Gln-Leu-Arg

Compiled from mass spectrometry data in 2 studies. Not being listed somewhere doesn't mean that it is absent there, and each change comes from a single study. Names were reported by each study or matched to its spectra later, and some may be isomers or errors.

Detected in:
- jejunum lumen (Homo sapiens)	1 study
- small intestine lumen (microbial community with Homo sapiens)	1 study
- stool (microbial community with Homo sapiens)	1 study